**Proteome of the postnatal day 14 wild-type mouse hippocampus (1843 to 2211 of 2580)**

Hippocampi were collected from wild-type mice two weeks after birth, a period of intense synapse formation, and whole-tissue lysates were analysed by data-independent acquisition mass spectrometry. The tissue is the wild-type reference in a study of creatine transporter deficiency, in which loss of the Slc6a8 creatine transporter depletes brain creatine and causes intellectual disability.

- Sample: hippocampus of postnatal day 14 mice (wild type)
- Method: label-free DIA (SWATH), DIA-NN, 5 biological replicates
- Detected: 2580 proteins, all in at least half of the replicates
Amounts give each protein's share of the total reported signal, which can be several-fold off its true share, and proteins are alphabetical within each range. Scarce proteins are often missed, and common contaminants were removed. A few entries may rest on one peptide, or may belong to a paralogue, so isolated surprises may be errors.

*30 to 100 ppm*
symbol	name
Abhd10	Palmitoyl-protein thioesterase ABHD10, mitochondrial
Abhd16a	Phosphatidylserine lipase ABHD16A
Ablim1	Actin-binding LIM protein 1
Acad8	Isobutyryl-CoA dehydrogenase, mitochondrial
Acads	Short-chain specific acyl-CoA dehydrogenase, mitochondrial
Acbd6	Acyl-CoA-binding domain-containing protein 6
Acin1	Apoptotic chromatin condensation inducer in the nucleus
Acsl1	Long-chain-fatty-acid--CoA ligase 1
Actl6b/Actl6a	Actin-like protein 6B
Adcy9	Adenylate cyclase type 9
Adgrl3	Adhesion G protein-coupled receptor L3
Agl	Amylo-1,6-glucosidase, 4-alpha-glucanotransferase
Ak2	Adenylate kinase 2, mitochondrial
Ak4	Adenylate kinase 4, mitochondrial
Akap7	A-kinase anchor protein 7 isoform gamma
Akt2	RAC-beta serine/threonine-protein kinase
Alad	Delta-aminolevulinic acid dehydratase
Aldh18a1	Delta-1-pyrroline-5-carboxylate synthase
Ampd2	AMP deaminase 2
Ank3	Ankyrin-3
Anxa2	Annexin A2
Ap3m1	AP-3 complex subunit mu-1
Arfgef3	Brefeldin A-inhibited guanine nucleotide-exchange protein 3
Arfip2	Arfaptin-2
Arhgap44	Rho GTPase-activating protein 44
Arl5c/Arl5a/Arl5b	ADP-ribosylation factor-like protein 5C
Armc10	Armadillo repeat-containing protein 10
Arxes1/Arxes2	Adipocyte-related X-chromosome expressed sequence 1
Atg7	Ubiquitin-like modifier-activating enzyme ATG7
Atp9a	Probable phospholipid-transporting ATPase IIA
Atxn2l	Ataxin-2-like protein
Bckdhb	2-oxoisovalerate dehydrogenase subunit beta, mitochondrial
Bcl2l13	Bcl-2-like protein 13
Bcs1l	Mitochondrial chaperone BCS1
Bnip2/Atcay	BCL2/adenovirus E1B 19 kDa protein-interacting protein 2
Bola2	BolA-like protein 2
Bpnt2	Golgi-resident adenosine 3',5'-bisphosphate 3'-phosphatase
Braf/Raf1	Serine/threonine-protein kinase B-raf
Brox	BRO1 domain-containing protein BROX
Cacna1e	Voltage-dependent R-type calcium channel subunit alpha-1E
Cacnb4	Voltage-dependent L-type calcium channel subunit beta-4
Camkk1	Calcium/calmodulin-dependent protein kinase kinase 1
Camsap3	Calmodulin-regulated spectrin-associated protein 3
Capn5	Calpain-5
Cars1	Cysteine--tRNA ligase, cytoplasmic
Casp3	Caspase-3
Cbs	Cystathionine beta-synthase
Cdc42ep4	Cdc42 effector protein 4
Cdh2	Cadherin-2
Chd5/Chd4	Chromodomain-helicase-DNA-binding protein 5
Chid1	Chitinase domain-containing protein 1
Chmp7	Charged multivesicular body protein 7
Chn1	N-chimaerin
Clns1a	Methylosome subunit pICln
Clybl	Citramalyl-CoA lyase, mitochondrial
Cmpk2	UMP-CMP kinase 2, mitochondrial
Cnot7	CCR4-NOT transcription complex subunit 7
Cnot9	CCR4-NOT transcription complex subunit 9
Cnpy3	Protein canopy homolog 3
Cntnap2	Contactin-associated protein-like 2
Coa7	Cytochrome c oxidase assembly factor 7
Commd3	COMM domain-containing protein 3
Copg1	Coatomer subunit gamma-1
Cops6	COP9 signalosome complex subunit 6
Coro1b	Coronin-1B
Cpne1	Copine-1
Cpt1a	Carnitine O-palmitoyltransferase 1, liver isoform
Crat	Carnitine O-acetyltransferase
Crtc1	CREB-regulated transcription coactivator 1
Cryl1	Lambda-crystallin homolog
Cryz	Quinone oxidoreductase
Cspg4	Chondroitin sulfate proteoglycan 4
Cstf2	Cleavage stimulation factor subunit 2
Cul1	Cullin-1
Cygb	Cytoglobin
Cyp46a1	Cholesterol 24-hydroxylase
Cyp51a1	Lanosterol 14-alpha demethylase
Cyth2	Cytohesin-2
Dab2ip	Disabled homolog 2-interacting protein
Dcaf7	DDB1- and CUL4-associated factor 7
Dcun1d1	DCN1-like protein 1
Dek	Protein DEK
Denr	Density-regulated protein
Dgkb	Diacylglycerol kinase beta
Dgkh	Diacylglycerol kinase
Dhcr7	7-dehydrocholesterol reductase
Dhx30	ATP-dependent RNA helicase DHX30
Dip2b	Disco-interacting protein 2 homolog B
Dnajb4/Dnajb1	DnaJ homolog subfamily B member 4
Dnajc7	DnaJ homolog subfamily C member 7
Dnm2	Dynamin-2
Dock9	Dedicator of cytokinesis protein 9
Dpp8	Dipeptidyl peptidase 8
Dtna	Dystrobrevin alpha
Dync1i2	Cytoplasmic dynein 1 intermediate chain 2
Ech1	Delta(3,5)-Delta(2,4)-dienoyl-CoA isomerase, mitochondrial
Eci1	Enoyl-CoA delta isomerase 1, mitochondrial
Ecpas	Proteasome adapter and scaffold protein ECM29
Eif3d	Eukaryotic translation initiation factor 3 subunit D
Elfn2	Protein phosphatase 1 regulatory subunit 29
Elp2	Elongator complex protein 2
Emc3	ER membrane protein complex subunit 3
Emc8	ER membrane protein complex subunit 8
Ermp1	Endoplasmic reticulum metallopeptidase 1
Etfdh	Electron transfer flavoprotein-ubiquinone oxidoreductase, mitochondrial
Exoc3	Exocyst complex component 3
Exoc4	Exocyst complex component 4
Exoc5	Exocyst complex component 5
Exoc7	Exocyst complex component 7
Exoc8	Exocyst complex component 8
FAM120A	Constitutive coactivator of PPAR-gamma-like protein 1
Fam210a	Protein FAM210A
Far1	Fatty acyl-CoA reductase 1
Fbl/Fbll1	rRNA 2'-O-methyltransferase fibrillarin
Fmr1/Fxr2	Fragile X messenger ribonucleoprotein 1
Fnbp1	Formin-binding protein 1
Fnta	Protein farnesyltransferase/geranylgeranyltransferase type-1 subunit alpha
Fry	Protein furry homolog
Fsd1l	FSD1-like protein
Fxn	Frataxin, mitochondrial
Gabra2	Gamma-aminobutyric acid receptor subunit alpha-2
Gad1	Glutamate decarboxylase 1
Gak	Cyclin-G-associated kinase
Galk1	Galactokinase
Gart	Trifunctional purine biosynthetic protein adenosine-3
Gas7	Growth arrest-specific protein 7
Gipc1	PDZ domain-containing protein GIPC1
Gnl1	Guanine nucleotide-binding protein-like 1
Gpr158	Metabotropic glycine receptor
Gpr37l1	G-protein coupled receptor 37-like 1
Gpsm1	G-protein-signaling modulator 1
Grcc10	Protein C10
Gripap1	GRIP1-associated protein 1
Grm2	Metabotropic glutamate receptor 2
Grn	Progranulin
Grpel1	GrpE protein homolog 1, mitochondrial
Gtf2a1	Transcription initiation factor IIA subunit 1
Gtf2i	General transcription factor II-I
Hacd2	Very-long-chain (3R)-3-hydroxyacyl-CoA dehydratase 2
Hagh	Hydroxyacylglutathione hydrolase, mitochondrial
Hccs	Holocytochrome c-type synthase
Hdlbp	Vigilin
Hectd4	HECT domain-containing protein
Hgs	Hepatocyte growth factor-regulated tyrosine kinase substrate
Hibch	3-hydroxyisobutyryl-CoA hydrolase, mitochondrial
Hid1	Protein HID1
Hmga1	High mobility group protein HMG-I/HMG-Y
Hmgcl	Hydroxymethylglutaryl-CoA lyase, mitochondrial
Hmox2	Heme oxygenase 2
Hnrnph3	Heterogeneous nuclear ribonucleoprotein H3
Hnrnpll	Heterogeneous nuclear ribonucleoprotein L-like
Hook3	Protein Hook homolog 3
Hsd17b11	Estradiol 17-beta-dehydrogenase 11
Hspa1b/Hspa1a	Heat shock 70 kDa protein 1B
Iars2	Isoleucine--tRNA ligase, mitochondrial
Ipo4	Importin-4
Ipo9	Importin-9
Iqgap2	Ras GTPase-activating-like protein IQGAP2
Itfg1	T-cell immunomodulatory protein
Kcnj10	ATP-sensitive inward rectifier potassium channel 10
Kcnma1	Calcium-activated potassium channel subunit alpha-1
Kgd4	Alpha-ketoglutarate dehydrogenase component 4
Kif16b	Kinesin-like protein KIF16B
Kifap3	Kinesin-associated protein 3
Kifbp	KIF-binding protein
Kit	Mast/stem cell growth factor receptor Kit
L2hgdh	L-2-hydroxyglutarate dehydrogenase, mitochondrial
Lamc1	Laminin subunit gamma-1
Lcp1	Plastin-2
Letmd1	LETM1 domain-containing protein 1
Lgmn	Legumain
Lman2	Vesicular integral-membrane protein VIP36
Lrfn4	Leucine-rich repeat and fibronectin type-III domain-containing protein 4
Lrrc47	Leucine-rich repeat-containing protein 47
Lrrc7	Leucine-rich repeat-containing protein 7
Lsm2	U6 snRNA-associated Sm-like protein LSm2
Map4k4	Mitogen-activated protein kinase kinase kinase kinase 4
Map7d2	MAP7 domain-containing protein 2
Mapk8ip3	C-Jun-amino-terminal kinase-interacting protein 3
Marchf5	E3 ubiquitin-protein ligase MARCHF5
Mark2	Serine/threonine-protein kinase MARK2
Mark4	MAP/microtubule affinity-regulating kinase 4
Matn4	Matrilin-4
Mbd3	Methyl-CpG-binding domain protein 3
Mccc1	Methylcrotonoyl-CoA carboxylase subunit alpha, mitochondrial
Me3	NADP-dependent malic enzyme, mitochondrial
Mff	Mitochondrial fission factor
Mfn2	Mitofusin-2
Micos13	MICOS complex subunit MIC13
Micu3	Calcium uptake protein 3, mitochondrial
Mmut	Methylmalonyl-CoA mutase, mitochondrial
Mob1b/Mob1a	MOB kinase activator 1B
Mon2	Protein MON2 homolog
Mras	Ras-related protein M-Ras
Mrpl1	Large ribosomal subunit protein uL1m
Mrpl10	Large ribosomal subunit protein uL10m
Mrpl20	Large ribosomal subunit protein bL20m
Mrps14	Small ribosomal subunit protein uS14m
Mrps27	Small ribosomal subunit protein mS27
Mrps9	Small ribosomal subunit protein uS9m
Msi2	RNA-binding protein Musashi homolog 2
Mta2	Metastasis-associated protein MTA2
Mtfp1	Mitochondrial fission process protein 1
Mthfd1l	Monofunctional C1-tetrahydrofolate synthase, mitochondrial
Mtx2	Metaxin-2
Myo6	Unconventional myosin-VI
Naa15	N-alpha-acetyltransferase 15, NatA auxiliary subunit
Ncln	BOS complex subunit NCLN
Nde1/Ndel1	Nuclear distribution protein nudE homolog 1
Ndrg1	Protein NDRG1
Necab1	N-terminal EF-hand calcium-binding protein 1
Neo1	Neogenin
Nf1	Neurofibromin
Nisch	Nischarin
Nlgn2	Neuroligin-2
Nnt	NAD(P) transhydrogenase, mitochondrial
Nop56	Nucleolar protein 56
Npc2	NPC intracellular cholesterol transporter 2
Nrp1	Neuropilin-1
Nrp2	Neuropilin-2
Nrxn2	Neurexin-2
Nrxn3	Neurexin-3
Nudt5	ADP-sugar pyrophosphatase
Ogfr	Opioid growth factor receptor
Osbp	Oxysterol-binding protein 1
Pabpc4	Polyadenylate-binding protein
Parp1	Poly [ADP-ribose] polymerase 1
Pck2	Phosphoenolpyruvate carboxykinase [GTP], mitochondrial
Pcyox1	Prenylcysteine oxidase 1
Pcyox1l	Prenylcysteine oxidase 1-like
Pde6d	Retinal rod rhodopsin-sensitive cGMP 3',5'-cyclic phosphodiesterase subunit delta
Pef1	Peflin
Pelo	Protein pelota homolog
Pex19	Peroxisomal biogenesis factor 19
Pfas	Phosphoribosylformylglycinamidine synthase
Pgm3	Phosphoacetylglucosamine mutase
Pgrmc2	Membrane-associated progesterone receptor component 2
Pigs	GPI-anchor transamidase component PIGS
Pip4k2c	Phosphatidylinositol 5-phosphate 4-kinase type-2 gamma
Plppr3	Phospholipid phosphatase-related protein type 3
Plxna4	Plexin-A4
Pmpcb	Mitochondrial-processing peptidase subunit beta
Poldip2	Polymerase delta-interacting protein 2
Ppm1l	Protein phosphatase 1L
Ppp1r12a	Protein phosphatase 1 regulatory subunit 12A
Ppp2r5a	Serine/threonine-protein phosphatase 2A 56 kDa regulatory subunit alpha isoform
Ppp2r5c	Serine/threonine-protein phosphatase 2A 56 kDa regulatory subunit gamma isoform
Ppt1	Palmitoyl-protein thioesterase 1
Prpf8	Pre-mRNA-processing-splicing factor 8
Ptcd3	Small ribosomal subunit protein mS39
Ptgr2	Prostaglandin reductase 2
Ptk2	Focal adhesion kinase 1
Ptprg	Receptor-type tyrosine-protein phosphatase gamma
Pygm	Glycogen phosphorylase, muscle form
Rab12	Ras-related protein Rab-12
Rab23	Ras-related protein Rab-23
Rab30	Ras-related protein Rab-30
Rab3gap1	Rab3 GTPase-activating protein catalytic subunit
Rab3gap2	Rab3 GTPase-activating protein non-catalytic subunit
Rab9a	Ras-related protein Rab-9A
Rabggta	Geranylgeranyl transferase type-2 subunit alpha
Ralb	Ras-related protein Ral-B
Ralgapb	Ral GTPase-activating protein subunit beta
Raly	RNA-binding protein Raly
Rapgef1	Rap guanine nucleotide exchange factor (GEF) 1
Rars2	Probable arginine--tRNA ligase, mitochondrial
Rasa1	RAS p21 protein activator 1
Rbbp9	Serine hydrolase RBBP9
Rbm39	RNA-binding protein 39
Rcn1	Reticulocalbin-1
Rdh11	Retinol dehydrogenase 11
Rgs14	Regulator of G-protein signaling 14
Rhof	Rho-related GTP-binding protein RhoF
Rhot1	Mitochondrial Rho GTPase 1
Rimoc1	RAB7A-interacting MON1-CCZ1 complex subunit 1
Ring1/Rnf2	E3 ubiquitin-protein ligase RING1
Rnh1	Ribonuclease inhibitor
Rps15	Small ribosomal subunit protein uS19
Rptor	Regulatory-associated protein of mTOR
Rras/Rras2	Ras-related protein R-Ras
Rtn4rl2	Reticulon-4 receptor-like 2
Sae1	SUMO-activating enzyme subunit 1
Sar1a	Small COPII coat GTPase SAR1A
Scfd1	Sec1 family domain-containing protein 1
Scn1b	Sodium channel regulatory subunit beta-1
Scrn3	Secernin-3
Sec11c	Signal peptidase complex catalytic subunit SEC11C
Sema7a	Semaphorin-7A
Sf3b4	Splicing factor 3B subunit 4
Sh3gl3	Endophilin-A3
Sh3kbp1	SH3 domain-containing kinase-binding protein 1
Sik3	Serine/threonine-protein kinase SIK3
Slc12a2	Solute carrier family 12 member 2
Slc25a27	Mitochondrial uncoupling protein 4
Slc25a51	Mitochondrial nicotinamide adenine dinucleotide transporter SLC25A51
Slc27a4	Long-chain fatty acid transport protein 4
Slc30a1	Proton-coupled zinc antiporter SLC30A1
Slc39a6	Zinc transporter ZIP6
Slc4a10	Sodium-driven chloride bicarbonate exchanger
Slc6a9	Sodium- and chloride-dependent glycine transporter 1
Slk	STE20-like serine/threonine-protein kinase
Snph	Syntaphilin
Snrnp40	U5 small nuclear ribonucleoprotein 40 kDa protein
Snrpa	U1 small nuclear ribonucleoprotein A
Snx1	Sorting nexin-1
Snx4	Sorting nexin-4
Snx5	Sorting nexin-5
Sri	Sorcin
Srp68	Signal recognition particle subunit SRP68
Srp9	Signal recognition particle 9 kDa protein
Srprb	Signal recognition particle receptor subunit beta
Ssr3	Translocon-associated protein subunit gamma
Ssrp1	FACT complex subunit SSRP1
Strn3	Striatin-3
Stx6	Syntaxin-6
Sub1	Activated RNA polymerase II transcriptional coactivator p15
Suclg2	Succinate--CoA ligase [GDP-forming] subunit beta, mitochondrial
Supt16h	FACT complex subunit SPT16
Svop	Synaptic vesicle 2-related protein
Syt2	Synaptotagmin-2
Syt5	Synaptotagmin-5
Taok2	Serine/threonine-protein kinase TAO2
Tars3	Threonine--tRNA ligase 2, cytoplasmic
Tbc1d13	TBC1 domain family member 13
Tbc1d17	TBC1 domain family member 17
Tbca	Tubulin-specific chaperone A
Tbcc	Tubulin-specific chaperone C
Tbcd	Tubulin-specific chaperone D
Tbce	Tubulin-specific chaperone E
Tcp11l1	T-complex protein 11-like protein 1
Thnsl1	Threonine synthase-like 1
Thumpd1	THUMP domain-containing protein 1
Tia1/Tial1	Cytotoxic granule associated RNA binding protein TIA1
Timm44	Mitochondrial import inner membrane translocase subunit TIM44
Tln1	Talin-1
Tmco1	Calcium load-activated calcium channel
Tnpo2	Transportin-2
Tomm34	Mitochondrial import receptor subunit TOM34
Tprkb	EKC/KEOPS complex subunit Tprkb
Trappc2l	Trafficking protein particle complex subunit 2-like protein
Trim9	E3 ubiquitin-protein ligase TRIM9
Trnt1	CCA tRNA nucleotidyltransferase 1, mitochondrial
Tspan18	Tetraspanin-18
Ttc19	Tetratricopeptide repeat protein 19, mitochondrial
Ttc9	Tetratricopeptide repeat protein 9A
Ttll12	Tubulin--tyrosine ligase-like protein 12
Txndc5	Thioredoxin domain-containing protein 5
Uba3	NEDD8-activating enzyme E1 catalytic subunit
Uba6	Ubiquitin-like modifier-activating enzyme 6
Ube2e1/Ube2e3/Ube2e2	Ubiquitin-conjugating enzyme E2 E1
Ube2v2	Ubiquitin-conjugating enzyme E2 variant 2
Ubxn6	UBX domain-containing protein 6
Uchl5	Ubiquitin carboxyl-terminal hydrolase isozyme L5
Umps	Uridine 5'-monophosphate synthase
Usp15	Ubiquitin carboxyl-terminal hydrolase 15
Vamp1	Vesicle-associated membrane protein 1
Vamp7	Vesicle-associated membrane protein 7
Vcpip1	Deubiquitinating protein VCPIP1
Vkorc1	Vitamin K epoxide reductase complex subunit 1
Vkorc1l1	Vitamin K epoxide reductase complex subunit 1-like protein 1
Vps16	Vacuolar protein sorting-associated protein 16 homolog
Vps33a	Vacuolar protein sorting-associated protein 33A
Vps50	Syndetin
Vti1b	Vesicle transport through interaction with t-SNAREs homolog 1B
Wdfy1	WD repeat and FYVE domain-containing protein 1
Wdr44	WD repeat-containing protein 44
Wdr77	Methylosome protein WDR77
Zc3h15	Zinc finger CCCH domain-containing protein 15
Zer1	Protein zer-1 homolog